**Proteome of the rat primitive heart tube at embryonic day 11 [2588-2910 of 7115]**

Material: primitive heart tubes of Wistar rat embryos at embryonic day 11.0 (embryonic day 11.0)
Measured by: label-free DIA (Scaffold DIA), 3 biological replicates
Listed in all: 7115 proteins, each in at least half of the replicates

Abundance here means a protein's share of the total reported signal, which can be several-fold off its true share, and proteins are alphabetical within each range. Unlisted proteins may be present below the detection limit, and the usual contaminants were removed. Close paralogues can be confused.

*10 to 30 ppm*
gene,accession,description
Abcd3,P16970,ATP-binding cassette sub-family D member 3
Acot7,Q64559,Cytosolic acyl coenzyme A thioester hydrolase
Acot9,Q5U2X8,Acyl-CoA thioesterase 9
Adrm1,Q9JMB5,Proteasomal ubiquitin receptor ADRM1
Aebp1,A2RUV9,Adipocyte enhancer-binding protein 1
Afg3l1,D3ZZ20,AFG3(ATPase family gene 3)-like 1 (S. cerevisiae)
Agpat1,Q6MG85,1-acyl-sn-glycerol-3-phosphate acyltransferase
Ahcyl1,B5DFN2,S-adenosylhomocysteine hydrolase-like protein 1
Ahsp,A9UMW3,Alpha hemoglobin-stabilizing protein
Ajuba,Q5U2Z2,LIM domain-containing protein ajuba
Akt1s1,D3ZH75,AKT1 substrate 1
Alg10b,O88788,"Dol-P-Glc:Glc(2)Man(9)GlcNAc(2)-PP-Dol alpha-1,2-glucosyltransferase"
Ankhd1,A0A0G2K916,Ankyrin repeat and KH domain-containing 1
Ankrd13a,Q5U313,Ankyrin repeat domain 13a
Arhgap31,D4A987,Cdc42 GTPase-activating protein (Predicted)
Arhgap5,A0A0G2K7N9,Rho GTPase-activating protein 5
Arhgef12,A0A0G2K860,Rho guanine nucleotide exchange factor 12
Arhgef17,A0A0G2JXT9,Rho guanine nucleotide exchange factor 17
As3mt,Q8VHT6,Arsenite methyltransferase
Asl,P20673,Argininosuccinate lyase
Atad2,D3ZJD2,"ATPase family, AAA domain-containing 2"
Atg4b,A0A0G2QC33,Cysteine protease ATG4B
Bcar1,Q63767,Breast cancer anti-estrogen resistance protein 1
Bcs1l,Q5XIM0,BCS1-like protein
Bola2,D4A9P7,BolA family member 2
Ca14,A2IBE0,Carbonic anhydrase 14
Cadps,Q62717,Calcium-dependent secretion activator 1
Camsap1,D3Z8E6,Calmodulin-regulated spectrin-associated protein 1
Casz1,F1M0M0,Castor zinc finger 1
Ccdc88a,D3ZYD7,Coiled coil domain-containing 88A
Cd2ap,F1LRS8,CD2-associated protein
Cdc123,Q62834,Translation initiation factor eIF2 assembly protein
Cdc34,D4A453,"Cell division cycle 34, ubiqiutin-conjugating enzyme"
Cdc42ep1,A1A5P0,Cdc42 effector protein 1
Cdipt,P70500,CDP-diacylglycerol--inositol 3-phosphatidyltransferase
Cep170,A0A0G2K315,Centrosomal protein 170
Cgn,D4A4X4,Cingulin
Chaf1a,M0R3S3,Chromatin assembly factor 1 subunit A
Chchd6,D4A7N1,MICOS complex subunit Mic25
Chm,P37727,Rab proteins geranylgeranyltransferase component A 1
Chmp7,D4A7H9,"CHMP family, member 7 (Predicted), isoform CRA_a"
Clk2,A0A0G2K5Q8,Secretory carrier-associated membrane protein
Clu,P05371,Clusterin
Cnpy3,G3V828,Canopy FGF-signaling regulator 3
Coa7,D4AC65,Cytochrome c oxidase assembly factor 7
Col14a1,D3ZZT9,Collagen type XIV alpha 1 chain
Col1a2,P02466,Collagen alpha-2(I) chain
Coro1b,O89046,Coronin-1B
Cst3,P14841,Cystatin-C
Cstf1,Q5BJQ6,Cleavage stimulation factor subunit 1
Cstf2t,M0R6B9,"Cleavage stimulation factor subunit 2, tau variant"
Ctcf,Q9R1D1,Transcriptional repressor CTCF
Ctsd,P24268,Cathepsin D
Cul4a,B2RYJ3,Cullin 4A
Dars2,Q3KRD0,"Aspartate--tRNA ligase, mitochondrial"
Dctpp1,Q91VC0,dCTP pyrophosphatase 1
Dcun1d1,A0A0G2K8D6,DCN1-like protein
Ddx54,D3ZHY6,ATP-dependent RNA helicase DDX54
Ddx56,A0A0G2K0E0,RNA helicase
Ddx59,Q66HG7,Probable ATP-dependent RNA helicase DDX59
Dera,F1M1H0,2-deoxy-D-ribose 5-phosphate aldolase
Dffa,A0A0G2JY18,DNA fragmentation factor subunit alpha
Dgcr8,D4A2G4,DGCR8 microprocessor complex subunit
Dhx33,D3ZSV6,RNA helicase
Dmtn,B2GUY4,Dematin actin-binding protein
Dmxl2,F1M3W5,Dmx-like 2
Dnajc11,B1WBY5,"DnaJ (Hsp40) homolog, subfamily C, member 11"
Dnajc15,D3ZCM4,"DnaJ (Hsp40) homolog, subfamily C, member 15 (Predicted), isoform CRA_a"
Dnm1,P21575,Dynamin-1
Dsc2,D3ZJR7,Desmocollin 2
Dst,D3ZC56,Dystonin
Dtymk,D3ZUJ5,dTMP kinase
Dusp3,A0A0G2K3I9,Dual specificity protein phosphatase
Dynlt1,Q9Z336,Dynein light chain Tctex-type 1
Dyrk1a,Q63470,Dual specificity tyrosine-phosphorylation-regulated kinase 1A
Ehbp1l1,A0A0G2K6R8,EH domain-binding protein 1-like 1
Eif4enif1,D4ACF1,Eukaryotic translation initiation factor 4E nuclear import factor 1
Emc7,D3ZQL1,ER membrane protein complex subunit 7
Emg1,D3ZDS4,EMG1 N1-specific pseudouridine methyltransferase
Eng,M0RBA8,Endoglin
Enoph1,Q5PPH0,Enolase-phosphatase E1
Epha4,D3ZZK3,Receptor protein-tyrosine kinase
Erc1,Q811U3,ELKS/Rab6-interacting/CAST family member 1
Ermp1,Q6UPR8,Endoplasmic reticulum metallopeptidase 1
Espl1,D3ZDT7,Separase
Exoc7,O54922,Exocyst complex component 7
Exosc6,D3ZW38,Exosome component 6
Faf2,Q5BK32,FAS-associated factor 2
Fam169a,D3ZKX8,"Family with sequence similarity 169, member A"
Fam193a,D3ZIG8,"Family with sequence similarity 193, member A"
Fam210a,Q5XIJ4,Protein FAM210A
Fam29a,A0A0G2K4Y6,"Family with sequence similarity 29, member A"
Fanci,D3Z840,FA complementation group I
Farsa,Q505J8,Phenylalanine--tRNA ligase alpha subunit
Fbxo22,Q32Q88,F-box protein 22
Fhod1,A0A0G2JZ38,Formin homology 2 domain-containing 1
Fkbp8,Q3B7U9,Peptidyl-prolyl cis-trans isomerase FKBP8
Flrt3,B1H234,Leucine-rich repeat transmembrane protein FLRT3
Fnta,Q04631,Protein farnesyltransferase/geranylgeranyltransferase type-1 subunit alpha
Fth1,P19132,Ferritin heavy chain
Gadd45gip1,Q5XJW2,Large ribosomal subunit protein mL64
Gcc2,D3ZZL9,GRIP and coiled-coil domain-containing protein 2
Gfpt2,Q4KMC4,Glutamine--fructose-6-phosphate aminotransferase [isomerizing] 2
Gga1,Q5FVF3,"Golgi-associated, gamma adaptin ear-containing, ARF-binding protein 1"
Gga3,A0A0G2JV04,ADP-ribosylation factor-binding protein GGA3
Ggct,D3ZPV8,Gamma-glutamylcyclotransferase
Gins4,Q499W2,DNA replication complex GINS protein SLD5
Gipc1,Q9Z254,PDZ domain-containing protein GIPC1
Gmpr2,A0A0G2JX25,GMP reductase
Gnai3,P08753,Guanine nucleotide-binding protein G(i) subunit alpha-3
Gne,O35826,Bifunctional UDP-N-acetylglucosamine 2-epimerase/N-acetylmannosamine kinase
Golph3,Q9ERE4,Golgi phosphoprotein 3
Gopc,B4F775,Golgi associated PDZ and coiled-coil motif containing (Predicted)
Gpc1,P35053,Glypican-1
Gpc3,P13265,Glypican-3
Grk2,P26817,Beta-adrenergic receptor kinase 1
Gtf2e1,G3V992,Transcription initiation factor IIE subunit alpha
Gtf2e2,D3ZCP9,Transcription initiation factor IIE subunit beta
Gtf2f1,Q6AY96,General transcription factor IIF subunit 1
Gtse1,D3ZPA8,G-2 and S-phase-expressed 1
Hdhd5,D3ZQB6,"Cat eye syndrome chromosome region, candidate 5 homolog (Human) (Predicted)"
Herc1,A0A0G2JTT6,HECT and RLD domain-containing E3 ubiquitin protein ligase family member 1
Hexb,Q6AXR4,Beta-hexosaminidase subunit beta
Hgh1,Q6AY79,Protein HGH1 homolog
Hikeshi,Q5M808,Protein Hikeshi
Hist3h2ba,D3ZNZ9,Histone H2B
Hnrnph2,Q6AY09,Heterogeneous nuclear ribonucleoprotein H2
Hspbap1,Q5BKC6,HSPB1-associated protein 1
Igf1r,P24062,Insulin-like growth factor 1 receptor
Incenp,A0A0G2K0Q6,Inner centromere protein
Ints11,Q3MHC2,Integrator complex subunit 11
Ints7,D4ADS6,Integrator complex subunit 7
Irf2bp2,M0R9Z5,Interferon regulatory factor 2-binding protein 2
Itgb3,Q8R2H2,Integrin beta-3
Jcad,F1M6T3,Junctional cadherin 5-associated
Jmjd6,Q6AYK2,Bifunctional arginine demethylase and lysyl-hydroxylase JMJD6
Kdm5c,A0A0G2K897,Lysine demethylase 5C
Kif1b,O88658,Kinesin-like protein KIF1B
Klhdc4,D3ZU48,Kelch domain containing 4
Knstrn,Q6AXN6,Small kinetochore-associated protein
Kpna1,P83953,Importin subunit alpha-5
L3hypdh,D3ZV91,Trans-3-hydroxy-L-proline dehydratase
Lactb,D3ZFJ6,"Lactamase, beta"
Lad1,G3V779,Ladinin-1
Lcp1,A0A0G2K014,Lymphocyte cytosolic protein 1
Llph,B0BN98,Protein LLP homolog
Lman2l,F7F3Z1,"Lectin, mannose-binding 2-like"
Lnpk,A0JN29,Endoplasmic reticulum junction formation protein lunapark
LOC100910130,G3V9M8,Protein FAM50A-like
LOC100911166,D4ACD4,RNA pseudouridylate synthase domain containing 2 (Predicted)
Lrrfip2,Q4V7E8,Leucine-rich repeat flightless-interacting protein 2
Lsg1,Q5BJT6,Large subunit GTPase 1 homolog
Lsm14b,A0A0G2JZY0,LSM family member 14B
Ltbp1,Q00918,Latent-transforming growth factor beta-binding protein 1
Lyn,Q07014,Tyrosine-protein kinase Lyn
Lypla1,P70470,Acyl-protein thioesterase 1
Lztfl1,Q562C6,Leucine zipper transcription factor-like protein 1
Mak16,Q5EB56,Protein MAK16 homolog
Man2b1,Q6P762,Alpha-mannosidase
Mark3,Q8VHF0,MAP/microtubule affinity-regulating kinase 3
Mcm3ap,A0A0G2JV99,Minichromosome maintenance complex component 3-associated protein
Mfn2,Q8R500,Mitofusin-2
Mib1,D3ZUV2,RING-type E3 ubiquitin transferase
Mlycd,Q920F5,"Malonyl-CoA decarboxylase, mitochondrial"
Mob1a,Q3T1J9,MOB kinase activator 1A
Morc3,A0A096MIX0,MORC family CW-type zinc finger 3
Mrpl19,D4A4A9,Mitochondrial ribosomal protein L19
Mrpl2,Q498T4,Large ribosomal subunit protein uL2m
Mrpl4,D4A131,Mitochondrial ribosomal protein L4
Mrpl40,P83565,Large ribosomal subunit protein mL40
Mrpl46,Q5RK00,Large ribosomal subunit protein mL46
Mrpl47,Q3B8R7,Mitochondrial ribosomal protein L47
Mrps25,Q4QR80,Small ribosomal subunit protein mS25
Mrps26,Q9EPJ3,Small ribosomal subunit protein mS26
Msi2,F1LWE6,Musashi RNA-binding protein 2
Mtf2,F1LMD5,Metal response element-binding transcription factor 2
Mtmr3,Q5PQT2,"Phosphatidylinositol-3,5-bisphosphate 3-phosphatase MTMR3"
Mtx1,A0A0G2JU49,Metaxin 1
Myl11,P04466,Myosin regulatory light chain 11
Nat9,B0BN73,N-acetyltransferase 9
Nbr1,Q501R9,Next to BRCA1 gene 1 protein
Ncbp2,B1WC40,Nuclear cap-binding protein subunit 2
Ncbp3,D3ZXL5,Nuclear cap-binding protein subunit 3
Nck1,A0A0G2JUA7,NCK adaptor protein 1
Nck2,D4A3M8,Cytoplasmic protein
Ncln,Q5XIA1,BOS complex subunit NCLN
Ndufa11,Q80W89,NADH dehydrogenase [ubiquinone] 1 alpha subcomplex subunit 11
Ndufaf3,O08776,NADH dehydrogenase [ubiquinone] 1 alpha subcomplex assembly factor 3
Ndufb8,B2RYS8,"NADH dehydrogenase [ubiquinone] 1 beta subcomplex subunit 8, mitochondrial"
Nelfa,Q5U2N1,Negative elongation factor complex member A
Nherf2,Q920G2,Na(+)/H(+) exchange regulatory cofactor NHE-RF2
Nid1,P08460,Nidogen-1
Nmd3,F6PUQ7,60S ribosomal export protein NMD3
Npr3,P41740,Atrial natriuretic peptide receptor 3
Nrp1,Q9QWJ9,Neuropilin-1
Nucb2,Q9JI85,Nucleobindin-2
Nynrin,M0RAC3,NYN domain and retroviral integrase-containing
P20762,P20762,Ig gamma-2C chain C region
P3h1,Q9R1J8,Prolyl 3-hydroxylase 1
P56571,P56571,"ES1 protein homolog, mitochondrial"
Padi2,P20717,Protein-arginine deiminase type-2
Pam,P14925,Peptidylglycine alpha-amidating monooxygenase
Pank4,Q923S8,4'-phosphopantetheine phosphatase
Pawr,Q62627,PRKC apoptosis WT1 regulator protein
Pcyt1a,P19836,Choline-phosphate cytidylyltransferase A
Pdcd4,Q9JID1,Programmed cell death protein 4
Pde12,Q6AXQ5,"2',5'-phosphodiesterase 12"
Pdk1,Q63065,"[Pyruvate dehydrogenase (acetyl-transferring)] kinase isozyme 1, mitochondrial"
Pdpk1,O55173,3-phosphoinositide-dependent protein kinase 1
Pdpr,D3ZXA6,Pyruvate dehydrogenase phosphatase regulatory subunit
Pfn2,Q9EPC6,Profilin-2
Phf5a,P83871,PHD finger-like domain-containing protein 5A
Phldb1,Q63312,Pleckstrin homology-like domain family B member 1
Pias2,Q6AZ28,E3 SUMO-protein ligase PIAS2
Pih1d1,Q4V7F5,PIH1 domain-containing protein 1
Pitpna,P16446,Phosphatidylinositol transfer protein alpha isoform
Pkm,P11980,Pyruvate kinase PKM
Pkp4,F1M2K6,Plakophilin 4
Plod1,Q63321,"Procollagen-lysine,2-oxoglutarate 5-dioxygenase 1"
Plxnd1,D4AA77,Plexin D1
Polr3c,Q5XIL3,DNA-directed RNA polymerase III subunit RPC3
Pon1,P55159,Serum paraoxonase/arylesterase 1
Ppil3,Q812D3,Peptidyl-prolyl cis-trans isomerase-like 3
Ppm1b,P35815,Protein phosphatase 1B
Ppp1r18,G3V629,"Protein phosphatase 1, regulatory subunit 18"
Ppp1r2,P50411,Protein phosphatase inhibitor 2
Preb,Q9WTV0,Guanine nucleotide-exchange factor SEC12
Prkag1,P80385,5'-AMP-activated protein kinase subunit gamma-1
Prkag2,A0A140UHX4,Protein kinase AMP-activated non-catalytic subunit gamma 2
Prmt3,O70467,Protein arginine N-methyltransferase 3
Ptar1,D3ZWG9,"Protein prenyltransferase alpha subunit repeat containing 1, isoform CRA_b"
Ptcd3,A0A0G2JU15,Pentatricopeptide repeat domain 3
Pum3,Q562C7,Pumilio homolog 3
Qser1,D3ZMD6,Glutamine and serine rich 1 (Predicted)
R3hcc1,F1LZB0,R3H domain and coiled-coil-containing 1
Rab12,P35284,Ras-related protein Rab-12
Rab4a,P05714,Ras-related protein Rab-4A
Rabep2,Q62835,Rab GTPase-binding effector protein 2
Rabl6,D3ZKQ4,"RAB, member RAS oncogene family-like 6"
Racgap1,B2GV02,Rac GTPase-activating protein 1
Rae1,Q3SWS8,mRNA export factor
Rai14,Q5U312,Ankycorbin
Rala,P63322,Ras-related protein Ral-A
Ranbp9,F1LVV3,RAN-binding protein 9
Rbbp9,O88350,Serine hydrolase RBBP9
Rbmx,Q4V898,"RNA-binding motif protein, X chromosome"
Rbpj,M0R7Q3,Recombination signal-binding protein for immunoglobulin kappa J region
rCG_52671,M0R9B9,UBX domain-containing protein 7
rCG_63270,M0R5M7,Transcription factor BTF3
Rela,Q7TQN4,Transcription factor p65
RGD1559896,D3ZY47,Similar to RIKEN cDNA 2310022B05
Rhoc,A0A0G2K6E0,Ras homolog family member C
Rilpl1,D3ZUQ0,RILP-like protein 1
Rps19bp1,A0A0U1RRW3,40S ribosomal protein S19-binding protein 1
Rps6ka1,Q63531,Ribosomal protein S6 kinase alpha-1
Rptor,D3ZDU2,"Regulatory-associated protein of MTOR, complex 1"
Rwdd1,Q99ND9,RWD domain-containing protein 1
Sap130,D3ZLP9,Sin3A-associated protein 130
Scarb2,P27615,Lysosome membrane protein 2
Sde2,Q5BJN8,UBL fusion protein SDE2
Septin8,B0BNF1,Septin-8
Serpina4,Q5M8C3,"Serine (Or cysteine) proteinase inhibitor, clade A (Alpha-1 antiproteinase, antitrypsin), member 4"
Sf3b4,Q6AYL5,Splicing factor 3B subunit 4
Sirt1,A0A0G2JZ79,NAD-dependent protein deacetylase sirtuin-1
Slc25a1,P32089,"Tricarboxylate transport protein, mitochondrial"
Slc25a12,F1LX07,"Electrogenic aspartate/glutamate antiporter SLC25A12, mitochondrial"
Smarcc2,D4A510,"SWI/SNF-related, matrix-associated, actin-dependent regulator of chromatin, subfamily c, member 2"
Smndc1,Q4QQU6,Survival of motor neuron-related-splicing factor 30
Snx12,D4A719,Sorting nexin 12
Snx17,Q6AYS6,Sorting nexin-17
Sos1,D4A3T0,SOS Ras/Rac guanine nucleotide exchange factor 1
Spats2l,Q5U2T3,SPATS2-like protein
Spc24,D4A1C5,Kinetochore protein Spc24
Spr,P18297,Sepiapterin reductase
Srsf11,A0A0G2QC38,Serine and arginine-rich-splicing factor 11
Stk3,O54748,Serine/threonine-protein kinase 3
Strbp,Q9JKU6,Spermatid perinuclear RNA-binding protein
Strip1,G3V8E2,Striatin-interacting protein 1
Stx5,Q08851,Syntaxin-5
Stx6,Q63635,Syntaxin-6
Stxbp1,P61765,Syntaxin-binding protein 1
Sugp1,Q68FU8,SURP and G-patch domain-containing protein 1
Syap1,F7F350,"Synapse associated protein 1, isoform CRA_a"
Tacc3,D3Z962,"Transforming, acidic coiled-coil-containing protein 3"
Tbc1d4,D3ZGN0,"TBC1 domain family, member 4"
Tbcc,B2GUZ7,Tubulin-folding cofactor C
Tbk1,D4A7D3,Similar to TANK-binding kinase 1
Thoc3,B5DEY5,THO complex 3
Timp3,P48032,Metalloproteinase inhibitor 3
Tiprl,A2VCX1,TIP41-like protein
Tmed5,Q6AXN3,Transmembrane emp24 domain-containing protein 5
Tmem33,Q9Z142,Transmembrane protein 33
Tns1,F1LN42,Tensin 1
Tp53i11,B3DMA0,Tumor protein p53-inducible protein 11
Tsc2,P49816,Tuberin
Tspan6,B0BN20,Tetraspanin
Tsta3,G3V762,"GDP-4-keto-6-deoxy-D-mannose-3,5-epimerase-4-reductase"
Tuba4a,Q5XIF6,Tubulin alpha-4A chain
Tubb2b,Q3KRE8,Tubulin beta-2B chain
Tubgcp3,A0A0G2JUU7,Gamma-tubulin complex component
Txndc12,Q498E0,Thioredoxin domain-containing protein 12
Ube2v2,Q7M767,Ubiquitin-conjugating enzyme E2 variant 2
Ubl7,Q6AY24,Bone marrow stromal cell-derived ubiquitin-like protein
Ublcp1,Q5FWT7,Ubiquitin-like domain-containing CTD phosphatase 1
Ubr1,D3ZQC6,E3 ubiquitin-protein ligase
Ubr7,A0A0G2K9Q8,Ubiquitin protein ligase E3 component n-recognin 7
Upf2,D3ZT03,"UPF2, regulator of nonsense mediated mRNA decay"
Urb1,D4A7S4,URB1 ribosome biogenesis homolog
Vcpip1,Q8CF97,Deubiquitinating protein VCPIP1
Virma,D3ZKC9,Vir-like m6A methyltransferase-associated
Vps25,P0C0A1,Vacuolar protein-sorting-associated protein 25
Vps36,P0C0A2,Vacuolar protein-sorting-associated protein 36
Vps4b,Q4KLL7,Vesicle-fusing ATPase
Wdr4,D4A0Q3,tRNA (guanine-N(7)-)-methyltransferase non-catalytic subunit WDR4
Wdr75,A0A0G2K9A7,WD repeat domain 75
Wdr89,Q5FVP5,WD repeat-containing protein 89
Ybx1,P62961,Y-box-binding protein 1
Zc3h18,Q6TQE1,Zinc finger CCCH domain-containing protein 18
Zdhhc13,E9PU37,Palmitoyltransferase
Zfp326,A0A0G2K9Y9,Zinc finger protein 326
Zfp593,B2GV37,Zinc finger protein 593
Zfp598,D3ZR64,RING-type E3 ubiquitin transferase
Zfyve16,D4ADF6,Zinc finger FYVE-type-containing 16